Title: GAA Lysosomal alpha-glucosidase, Bos taurus

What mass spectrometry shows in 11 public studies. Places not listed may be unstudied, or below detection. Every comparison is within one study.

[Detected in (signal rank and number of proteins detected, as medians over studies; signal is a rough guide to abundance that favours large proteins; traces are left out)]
• rumen wall; rank 210 of 560 (1 study)
• liver; rank 360 of 720 (1 study)
• sperm; rank 1000 of 2100 (2 studies, 860 to 1200)
• anterior pituitary; rank 1400 of 3800 (1 study)
• kidney; rank 1800 of 5200 (1 study)
• corpus luteum; rank 1100 of 1700 (1 study)
• testis; rank 1900 of 4400 (1 study)
• granulosa cells; rank 2000 of 4100 (1 study)
• arcuate nucleus; rank 2100 of 4300 (1 study)

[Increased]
• corpus luteum of German Fleckvieh dairy cows; estrous cycle day 8-12 vs day 5-7: 5.4x (n=8)
• small extracellular vesicles isolated by ultracentrifugation from foetal bovine serum; heat inactivation after EV depletion vs no heat inactivation: 1.6x (n=3)
• primary bovine myoblast lines derived from skeletal muscle and expanded in culture; conventional differentiation medium vs undifferentiated myoblasts in myoblast medium: 2.7x (n=2)